Protein composition of Mozambique spitting cobra (Naja mossambica) venom pooled from three southern African populations

Venom was collected from captive Mozambique spitting cobras whose lineages trace to Eswatini, Limpopo and KwaZulu-Natal, then digested with trypsin and analysed by shotgun mass spectrometry. The study was motivated by reports that standard antivenoms work poorly against bites in parts of this range. Contrary to earlier reports of under 5%, the study found neurotoxic three-finger toxins at about 15% of venom protein in each population. Few venom sequences exist for this species, so many peptides were matched to proteins from related cobras and other elapids.

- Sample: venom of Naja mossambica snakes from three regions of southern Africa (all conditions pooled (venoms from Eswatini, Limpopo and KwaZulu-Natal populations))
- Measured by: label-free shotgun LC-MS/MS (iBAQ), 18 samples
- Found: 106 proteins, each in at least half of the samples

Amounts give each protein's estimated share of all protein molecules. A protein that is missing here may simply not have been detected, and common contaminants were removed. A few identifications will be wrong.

1. P01468 (Cytotoxin 1) from Naja mossambica; 41%
2. P25517 (Cytotoxin 5) from Naja mossambica; 11%
3. P01431 (Short neurotoxin 1) from Naja mossambica; 9.5%
4. P00604 (Basic phospholipase A2 CM-III) from Naja mossambica; 7.3%
5. P00603 (Basic phospholipase A2 CM-II) from Naja mossambica; 5.8%
6. A0A8C6XYH4 (Glutathione peroxidase) from Naja mossambica; 3.4%
7. P01140 (Venom nerve growth factor) from Naja mossambica; 3.1%
8. Q7T1K6 (Cysteine-rich venom protein natrin-1) from Naja mossambica; 2%
9. P01452 (Cytotoxin 4) from Naja mossambica; 1.8%
10. A8QL58 (L-amino-acid oxidase) from Naja mossambica; 1.8%
11. P01400 (Weak toxin S4C11) from Naja mossambica; 1.8%
12. NT5E (5-nucleotidase) from Pseudonaja textilis; 1.4%
13. P0DSN1 (Naniproin) from Naja mossambica; 0.81%
14. A0A8C6XIQ9 (Snake venom metalloproteinase) from Naja mossambica; 0.78%
15. A0A8C6X9A7 (ENDD1 protein) from Naja mossambica; 0.68%
16. P01399 (Weak toxin CM-13b) from Naja mossambica; 0.66%
17. Q10749 (Snake venom metalloproteinase-disintegrin-like mocarhagin) from Naja mossambica; 0.64%
18. A0A8C6Y1E1 (Ig-like domain-containing protein) from Naja mossambica; 0.43%
19. P82463 (Muscarinic toxin-like protein 2) from Naja mossambica; 0.41%
20. ENPP3 (Venom phosphodiesterase) from Naja mossambica; 0.41%
21. U3EPM9 (Three-finger toxin 12) from Micrurus fulvius; 0.37%
22. CBLIF (Cobalamin binding intrinsic factor) from Naja mossambica; 0.29%
23. A0A8C6VNT8 (Ig-like domain-containing protein) from Naja mossambica; 0.28%
24. Gpx3 (Glutathione peroxidase) from Ophiophagus hannah; 0.22%
25. A0A194ASA8 (Amine oxidase) from Micrurus tener; 0.18%
26. P82885 (Thaicobrin) from Naja mossambica; 0.18%
27. A0A2D4LDN5 (SHR-BD domain-containing protein) from Micrurus spixii; 0.11%
28. Q91132 (Cobra venom factor) from Naja mossambica; 0.083%
29. B5KLC2 (Vespryn isoform 1) from Hoplocephalus stephensii; 0.08%
30. A8QL51 (L-amino-acid oxidase) from Bungarus multicinctus; 0.066%
31. PLBD1 (Phospholipase B-like) from Pantherophis guttatus; 0.061%
32. Q90WI8 (C-type lectin BfL-1) from Bungarus fasciatus; 0.057%
33. CBLIF (Gastric intrinsic factor-like) from Pseudonaja textilis; 0.055%
34. A0A898INH6 (Snake venom metalloprotease) from Calliophis bivirgatus; 0.052%
35. A0A2H6N791 (Immunoglobulin lambda-1 light chain-like) from Micrurus carvalhoi; 0.051%
36. ERAP1 (Aminopeptidase) from Naja mossambica; 0.05%
37. L345_15915 (Ig-like domain-containing protein) from Ophiophagus hannah; 0.05%
38. MINPP1 (Multiple inositol polyphosphate phosphatase 1) from Naja mossambica; 0.049%
39. HSPA5 (78 kDa glucose-regulated protein) from Pseudonaja textilis; 0.049%
40. D5LMJ3 (Zinc metalloproteinase-disintegrin-like atrase-A) from Naja mossambica; 0.048%
41. A0A194AS47 (Metalloproteinase type III 2) from Micrurus tener; 0.048%
42. D6PXE8 (Zinc metalloproteinase-disintegrin-like atrase-B) from Naja mossambica; 0.046%
43. P00982 (Kunitz-type serine protease inhibitor homolog delta-dendrotoxin) from Dendroaspis angusticeps; 0.031%
44. A0A8C5RPJ2 (Polyubiquitin-C isoform 2) from Laticauda laticaudata; 0.026%
45. A0A8C7DVT3 (5-nucleotidase) from Naja mossambica; 0.025%
46. CTSH (Pro-cathepsin H) from Ophiophagus hannah; 0.024%
47. A0A2I4HXH5 (Snake venom 5'-nucleotidase) from Naja mossambica; 0.022%
48. TNFRSF11B (TNF receptor superfamily member 11b) from Naja mossambica; 0.022%
49. A0A8C7E4F1 (Kunitz/Bovine pancreatic trypsin inhibitor domain protein) from Naja mossambica; 0.021%
50. A0A2D4LE37 (Ig mu chain C region) from Micrurus spixii; 0.02%
51. SERPINE2 (glia-derived nexin) from Notechis scutatus; 0.02%
52. A0A670YAR1 (ShKT domain-containing protein) from Pseudonaja textilis; 0.019%
53. PSAP (prosaposin isoform X2) from Thamnophis sirtalis; 0.019%
54. P0DQQ4 (Venom phosphodiesterase CdcPDE) from Crotalus durissus; 0.018%
55. A0A8C6XIZ9 (Snake venom metalloproteinase) from Naja mossambica; 0.018%
56. P86540 (Cytotoxin 8) from Naja mossambica; 0.017%
57. Q91134 (Cobra serum albumin) from Naja mossambica; 0.015%
58. A0A6J1TUS8 (Peptidase S1 domain-containing protein) from Notechis scutatus; 0.015%
59. QSOX1 (Sulfhydryl oxidase) from Naja mossambica; 0.015%
60. CTSS (Cathepsin S) from Naja mossambica; 0.015%
61. ALPI (Alkaline phosphatase) from Pseudonaja textilis; 0.014%
62. PIGR (Polymeric immunoglobulin receptor) from Naja mossambica; 0.012%
63. A0A8C7DVX9 (Membrane cofactor protein) from Naja mossambica; 0.012%
64. A0A8C6XTE2 (CCDC66 domain-containing protein) from Naja mossambica; 0.012%
65. CTSB (Cathepsin B) from Naja mossambica; 0.011%
66. E3P6P4 (Cystatin) from Naja mossambica; 0.011%
67. L345_13940 (Ig-like domain-containing protein) from Notechis scutatus; 0.01%
68. DNASE2 (Deoxyribonuclease II) from Naja mossambica; 0.01%
69. A0A8C7E4H5 (NTR domain-containing protein) from Naja mossambica; 0.0095%
70. EZR (Ezrin) from Naja mossambica; 0.0087%
71. ENPP3 (Ectonucleotide pyrophosphatase/phosphodiesterase 3) from Pseudonaja textilis; 0.0085%
72. A0A8C6XEB8 (Complement C3) from Naja mossambica; 0.0081%
73. P82942 (Hemorrhagic metalloproteinase-disintegrin-like kaouthiagin) from Naja mossambica; 0.0072%
74. A0A670XXV5 (PDGF_2 domain-containing protein) from Pseudonaja textilis; 0.0071%
75. Q7LZI1 (Phospholipase A2 inhibitor 31 kDa subunit) from Naja mossambica; 0.0069%
76. LOC113445820 (N-acetylglucosamine-6-sulfatase) from Pseudonaja textilis; 0.0064%
77. A0A8C6XES9 (Peptidase A1 domain-containing protein) from Naja mossambica; 0.0056%
78. A0A670ZWS8 (Transferrin) from Pseudonaja textilis; 0.0051%
79. RNASET2 (Ribonuclease T2) from Naja mossambica; 0.005%
80. A0A1W7REY2 (Protein disulfide-isomerase A6) from Agkistrodon contortrix; 0.0049%
81. Ecm1 (Extracellular matrix protein 1) from Ophiophagus hannah; 0.0048%
82. SDCBP (syntenin-1) from Notechis scutatus; 0.0047%
83. A0A346CM02 (Metalloproteinase 7) from Ahaetulla prasina; 0.0043%
84. ASAH1 (Ceramidase) from Naja mossambica; 0.0041%
85. IGFBP3 (Insulin-like growth factor-binding protein 3) from Naja mossambica; 0.0041%
86. LTF (Lactotransferrin) from Naja mossambica; 0.004%
87. A0A6I9XYE9 (Dipeptidyl peptidase IV membrane form) from Thamnophis sirtalis; 0.0038%
88. A0A6P9BXN3 (Endoplasmic reticulum resident protein 44) from Pantherophis guttatus; 0.0036%
89. AGA (N(4)-(Beta-N-acetylglucosaminyl)-L-asparaginase) from Pantherophis guttatus; 0.0034%
90. LOC113413041 (Hyaluronidase-2) from Bitis arietans; 0.0033%
91. ACTB (Actin beta) from Naja mossambica; 0.0029%
92. PRSS8 (Peptidase S1 domain-containing protein) from Pseudonaja textilis; 0.0026%
93. A0A8C7DXB0 (Complement C3) from Naja mossambica; 0.0026%
94. GNS (Glucosamine (N-acetyl)-6-sulfatase) from Naja mossambica; 0.0025%
95. GRN (Granulin) from Laticauda laticaudata; 0.0023%
96. MME (Neprilysin) from Naja mossambica; 0.0023%
97. I2C090 (Ophiophagus venom factor) from Ophiophagus hannah; 0.0019%
98. A0A898INS1 (Phospholipase B-like) from Calliophis bivirgatus; 0.0018%
99. A0A8C5SW29 (Ovotransferrin) from Laticauda laticaudata; 0.0017%
100. ANPEP (Aminopeptidase) from Naja mossambica; 0.0013%
101. IL1RAP (interleukin-1 receptor accessory protein isoform X2) from Pantherophis guttatus; 0.0011%
102. P4HB (Protein disulfide-isomerase) from Naja mossambica; 0.00072%
103. Q0ZZJ6 (A.superbus venom factor 1) from Austrelaps superbus; 0.00046%
104. Pam (Peptidylamidoglycolate lyase) from Pseudonaja textilis; 0.00031%
105. V8NGJ7 (VWFD domain-containing protein) from Ophiophagus hannah; 0.00022%
106. PTPRF (Protein-tyrosine-phosphatase) from Pantherophis guttatus; 0.00013%

Three-finger toxins dominate the top of the list, led by cytotoxins that damage cell membranes, together with a short-chain neurotoxin and basic phospholipases A2, the toxin families typical of spitting cobra venom. Less abundant enzymes such as L-amino-acid oxidase, metalloproteinases, 5'-nucleotidase and phosphodiesterase follow, along with cysteine-rich secretory proteins and nerve growth factor. Protein names often come from related snakes because sequences were inferred by homology, so individual isoform assignments are approximate.